Title: atp6v1g1 (V-type proton ATPase subunit G) in Xenopus tropicalis [F6R7W7]

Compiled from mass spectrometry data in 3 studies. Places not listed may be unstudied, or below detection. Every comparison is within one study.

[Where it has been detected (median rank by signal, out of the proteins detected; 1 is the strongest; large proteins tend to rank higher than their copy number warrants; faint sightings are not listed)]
* stratum corneum — #160 of 290 (1 study)
* embryo — #1100 of 1900 (1 study)
* toe tip — #1600 of 2300 (1 study)